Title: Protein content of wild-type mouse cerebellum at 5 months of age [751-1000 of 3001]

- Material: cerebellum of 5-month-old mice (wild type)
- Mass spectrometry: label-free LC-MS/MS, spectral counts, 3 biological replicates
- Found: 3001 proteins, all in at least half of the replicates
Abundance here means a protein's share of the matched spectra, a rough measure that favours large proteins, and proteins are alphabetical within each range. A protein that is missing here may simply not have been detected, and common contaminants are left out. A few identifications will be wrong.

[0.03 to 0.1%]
symbol	protein_name
Acaa1a	3-ketoacyl-CoA thiolase A, peroxisomal
Actn1	Alpha-actinin-1
Adap1	ArfGAP with dual PH domains 1
Akr1e2	1,5-anhydro-D-fructose reductase
Als2	Alsin
Arhgap5	Rho GTPase-activating protein 5
Arhgef7	Rho guanine nucleotide exchange factor 7
Arrb1	Beta-arrestin-1
Blmh	Bleomycin hydrolase
Blvra	Biliverdin reductase A
Bphl	Serine hydrolase BPHL
Brsk2	Serine/threonine-protein kinase BRSK2
Ccar1	Cell division cycle and apoptosis regulator protein 1
Cep170	Centrosomal protein of 170 kDa
Chchd6	MICOS complex subunit Mic25
Cisd1	CDGSH iron-sulfur domain-containing protein 1
Cnot1	CCR4-NOT transcription complex subunit 1
Copb1	Coatomer subunit beta
Copb2	Coatomer subunit beta'
Coro1a	Coronin-1A
Coro1b	Coronin-1B
Cox6b1	Cytochrome c oxidase subunit 6B1
Cpe	Carboxypeptidase E
Ctsb	Cathepsin B
Cyb5r3	NADH-cytochrome b5 reductase 3
Dctn3	Dynactin subunit 3
Dhrs1	Dehydrogenase/reductase SDR family member 1
Dhrs4	Dehydrogenase/reductase SDR family member 4
Dpp3	Dipeptidyl peptidase 3
Dpysl3	Dihydropyrimidinase-related protein 3
Dync1li2	Cytoplasmic dynein 1 light intermediate chain 2
Eif4a3	Eukaryotic initiation factor 4A-III
Eml1	Echinoderm microtubule-associated protein-like 1
Enah	Protein enabled homolog
Epb41	Protein 4.1
Ermn	Ermin
Etfa	Electron transfer flavoprotein subunit alpha, mitochondrial
Etfdh	Electron transfer flavoprotein-ubiquinone oxidoreductase, mitochondrial
Gars1	Glycine--tRNA ligase
Gart	Trifunctional purine biosynthetic protein adenosine-3
Glrx3	Glutaredoxin-3
Gps1	COP9 signalosome complex subunit 1
Gpx4	Phospholipid hydroperoxide glutathione peroxidase GPX4
Gria1	Glutamate receptor 1
Grk2	Beta-adrenergic receptor kinase 1
Grm2	Metabotropic glutamate receptor 2
Gsn	Gelsolin
Gstm5	Glutathione S-transferase Mu 5
Hdhd2	Haloacid dehalogenase-like hydrolase domain-containing protein 2
Hdlbp	Vigilin
Hip1r	Huntingtin-interacting protein 1-related protein
Hnrnph2	Heterogeneous nuclear ribonucleoprotein H2
Kars1	Lysine--tRNA ligase
Kbtbd11	Kelch repeat and BTB domain-containing protein 11
Kcna1	Potassium voltage-gated channel subfamily A member 1
Lgi2	Leucine-rich repeat LGI family member 2
Lgi3	Leucine-rich repeat LGI family member 3
Lsamp	Limbic system-associated membrane protein
Mccc1	Methylcrotonoyl-CoA carboxylase subunit alpha, mitochondrial
Mccc2	Methylcrotonoyl-CoA carboxylase beta chain, mitochondrial
Mfn2	Mitofusin-2
Mtx2	Metaxin-2
Naxe	NAD(P)H-hydrate epimerase
Ncan	Neurocan core protein
Ndufb11	NADH dehydrogenase [ubiquinone] 1 beta subcomplex subunit 11, mitochondrial
Ndufc2	NADH dehydrogenase [ubiquinone] 1 subunit C2
Nme1	Nucleoside diphosphate kinase A
Nptx1	Neuronal pentraxin-1
Patj	InaD-like protein
Pds5b	Sister chromatid cohesion protein PDS5 homolog B
Pgd	6-phosphogluconate dehydrogenase, decarboxylating
Plxnb2	Plexin-B2
Pnp	Purine nucleoside phosphorylase
Pnpo	Pyridoxine-5'-phosphate oxidase
Por	NADPH--cytochrome P450 reductase
Ppm1a	Protein phosphatase 1A
Ppm1h	Protein phosphatase 1H
Prkce	Protein kinase C epsilon type
Prkg1	cGMP-dependent protein kinase 1
Psd2	PH and SEC7 domain-containing protein 2
Psip1	PC4 and SFRS1-interacting protein
Psmd12	26S proteasome non-ATPase regulatory subunit 12
Psmd13	26S proteasome non-ATPase regulatory subunit 13
Psmd5	26S proteasome non-ATPase regulatory subunit 5
Rab1b	Ras-related protein Rab-1B
Rab3c	Ras-related protein Rab-3C
Rala	Ras-related protein Ral-A
Rgs7	Regulator of G-protein signaling 7
Rpl7	Large ribosomal subunit protein uL30
Rps6ka5	Ribosomal protein S6 kinase alpha-5
Sae1	SUMO-activating enzyme subunit 1
Scai	Protein SCAI
Scp2	Sterol carrier protein 2
Sirpa	Tyrosine-protein phosphatase non-receptor type substrate 1
Slc2a1	Solute carrier family 2, facilitated glucose transporter member 1
Slc4a1	Band 3 anion transport protein
Smarcc2	SWI/SNF complex subunit SMARCC2
Sptbn4	Spectrin beta chain
Srgap2	SLIT-ROBO Rho GTPase-activating protein 2
Srrt	Serrate RNA effector molecule homolog
Strap	Serine-threonine kinase receptor-associated protein
Strn3	Striatin-3
Tjp2	Tight junction protein 2
Trim3	Tripartite motif-containing protein 3
Txn	Thioredoxin
Ubr4	E3 ubiquitin-protein ligase UBR4

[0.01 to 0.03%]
gene	name
Ablim2	Actin-binding LIM protein 2
Acat2	Acetyl-CoA acetyltransferase, cytosolic
Acot11	Acyl-coenzyme A thioesterase 11
Acsf2	Medium-chain acyl-CoA ligase ACSF2, mitochondrial
Acyp2	Acylphosphatase-2
Adh5	Alcohol dehydrogenase class-3
Adk	Adenosine kinase
Adss1	Adenylosuccinate synthetase isozyme 1
Aifm3	Apoptosis-inducing factor 3
Aimp1	Aminoacyl tRNA synthase complex-interacting multifunctional protein 1
Ak3	GTP:AMP phosphotransferase AK3, mitochondrial
Akr1b10	aldose reductase
Alg2	Alpha-1,3/1,6-mannosyltransferase ALG2
Anxa2	Annexin A2
Asl	Argininosuccinate lyase
Ass1	Argininosuccinate synthase
ATP6V1F	V-type proton ATPase subunit F
Bcap31	B-cell receptor-associated protein 31
Bcat1	Branched-chain-amino-acid aminotransferase, cytosolic
Ca1	Carbonic anhydrase 1
Cacybp	Calcyclin-binding protein
Capns1	Calpain small subunit 1
Carmil2	Capping protein, Arp2/3 and myosin-I linker protein 2
Ccar2	Cell cycle and apoptosis regulator protein 2
Cenpv	Centromere protein V
Chmp4b	Charged multivesicular body protein 4b
Cpt2	Carnitine O-palmitoyltransferase 2, mitochondrial
Crk	Adapter molecule crk
Cryab	Alpha-crystallin B chain
Ctnna3	Catenin alpha-3
Cul2	Cullin-2
Cul4b	Cullin-4B
Ddx19a	ATP-dependent RNA helicase DDX19A
Dnaja1	DnaJ homolog subfamily A member 1
Dnajc11	DnaJ homolog subfamily C member 11
Dtna	Dystrobrevin alpha
Eef1b	Elongation factor 1-beta
Eif2s1	Eukaryotic translation initiation factor 2 subunit 1
Eif2s3x	Eukaryotic translation initiation factor 2 subunit 3, X-linked
Eif3b	Eukaryotic translation initiation factor 3 subunit B
Eif4h	Eukaryotic translation initiation factor 4H
Elmo2	Engulfment and cell motility protein 2
Fabp5	Fatty acid-binding protein 5
Farp1	FERM, ARHGEF and pleckstrin domain-containing protein 1
Farsa	Phenylalanine--tRNA ligase alpha subunit
Fsd1	Fibronectin type III and SPRY domain-containing protein 1
Ggt7	Glutathione hydrolase 7
Gnb5	Guanine nucleotide-binding protein subunit beta-5
Gng12	Guanine nucleotide-binding protein G(I)/G(S)/G(O) subunit gamma-12
Gnl1	Guanine nucleotide-binding protein-like 1
Grid2ip	Delphilin
Gsto1	Glutathione S-transferase omega-1
Gstt1	Glutathione S-transferase theta-1
Gtf2i	General transcription factor II-I
Hacd3	Very-long-chain (3R)-3-hydroxyacyl-CoA dehydratase 3
Hcfc1	Host cell factor 1
Hcn2	Potassium/sodium hyperpolarization-activated cyclic nucleotide-gated channel 2
Hgs	Hepatocyte growth factor-regulated tyrosine kinase substrate
Hmox2	Heme oxygenase 2
Hnrnpm	Heterogeneous nuclear ribonucleoprotein M
Hsd17b10	3-hydroxyacyl-CoA dehydrogenase type-2
Hsdl2	Hydroxysteroid dehydrogenase-like protein 2
Htt	Huntingtin
Itpka	Inositol-trisphosphate 3-kinase A
Lars1	Leucine--tRNA ligase, cytoplasmic
Lgalsl	Galectin-related protein
Llgl1	Lethal(2) giant larvae protein homolog 1
Madd	MAP kinase-activating death domain protein
Mat2a	S-adenosylmethionine synthase isoform type-2
Me3	NADP-dependent malic enzyme, mitochondrial
Mtap	S-methyl-5'-thioadenosine phosphorylase
Myh10	Myosin-10
Nceh1	Neutral cholesterol ester hydrolase 1
Nck1	SH2/SH3 adapter protein Nck1
Ndrg1	Protein NDRG1
Ndufa2	NADH dehydrogenase [ubiquinone] 1 alpha subcomplex subunit 2
Ndufs4	NADH dehydrogenase [ubiquinone] iron-sulfur protein 4, mitochondrial
Ndufs6	NADH dehydrogenase [ubiquinone] iron-sulfur protein 6, mitochondrial
Nfs1	Cysteine desulfurase
Nt5c	5'(3')-deoxyribonucleotidase, cytosolic type
Pacsin2	Protein kinase C and casein kinase substrate in neurons protein 2
Paics	Bifunctional phosphoribosylaminoimidazole carboxylase/phosphoribosylaminoimidazole succinocarboxamide synthetase
Pccb	Propionyl-CoA carboxylase beta chain, mitochondrial
Pcsk1n	ProSAAS
Pcyt2	Ethanolamine-phosphate cytidylyltransferase
Pdk3	[Pyruvate dehydrogenase (acetyl-transferring)] kinase isozyme 3, mitochondrial
Pgm3	Phosphoacetylglucosamine mutase
Pgp	Glycerol-3-phosphate phosphatase
Pitrm1	Presequence protease, mitochondrial
Plcxd3	PI-PLC X domain-containing protein 3
Plekhd1	Pleckstrin homology domain-containing family D member 1
Ppfia4	Liprin-alpha 4
Ppp1r1b	Protein phosphatase 1 regulatory subunit 1B
Ppp2r5d	Serine/threonine-protein phosphatase 2A 56 kDa regulatory subunit
Prkar2a	cAMP-dependent protein kinase type II-alpha regulatory subunit
Prpf19	Pre-mRNA-processing factor 19
Psap	Prosaposin
Psma4	Proteasome subunit alpha type-4
Psma6	Proteasome subunit alpha type-6
Psmb7	Proteasome subunit beta type-7
Pspc1	Paraspeckle component 1
Ptpn23	Tyrosine-protein phosphatase non-receptor type 23
Q91V76	Ester hydrolase C11orf54 homolog
Rab5c	Ras-related protein Rab-5C
Rad23b	UV excision repair protein RAD23 homolog B
Rap1gap	Rap1 GTPase-activating protein 1
Rars1	Arginine--tRNA ligase, cytoplasmic
Rcc2	Protein RCC2
Rdx	Radixin
Rims1	Regulating synaptic membrane exocytosis protein 1
Rnpep	Aminopeptidase B
Rps21	Small ribosomal subunit protein eS21
Safb	Scaffold attachment factor B1
Sbf1	Myotubularin-related protein 5
Scamp1	Secretory carrier-associated membrane protein 1
Scn2b	Sodium channel regulatory subunit beta-2
Scrn3	Secernin-3
Sfxn1	Sideroflexin-1
Slc32a1	Vesicular inhibitory amino acid transporter
Slc6a11	Sodium- and chloride-dependent GABA transporter 3
Snx1	Sorting nexin-1
Srgap3	SLIT-ROBO Rho GTPase-activating protein 3
Stam	Signal transducing adapter molecule 1
Stxbp5l	Syntaxin-binding protein 5-like
Syt12	Synaptotagmin-12
Syt7	Synaptotagmin-7
Tagln	Transgelin
Tbca	Tubulin-specific chaperone A
Thrap3	Thyroid hormone receptor-associated protein 3
Timm44	Mitochondrial import inner membrane translocase subunit TIM44
Tmx2	Thioredoxin-related transmembrane protein 2
Top1	DNA topoisomerase 1
Tpp1	Tripeptidyl-peptidase 1
Ttc7b	Tetratricopeptide repeat protein 7B
Txnl1	Thioredoxin-like protein 1
Txnrd1	Thioredoxin reductase 1, cytoplasmic
Uba6	Ubiquitin-like modifier-activating enzyme 6
Usp15	Ubiquitin carboxyl-terminal hydrolase 15
Vamp1	Vesicle-associated membrane protein 1
Vps26b	Vacuolar protein sorting-associated protein 26B
Vwa5a	von Willebrand factor A domain-containing protein 5A
Vwa8	von Willebrand factor A domain-containing protein 8
Wars1	Tryptophan--tRNA ligase, cytoplasmic
Wasf3	Actin-binding protein WASF3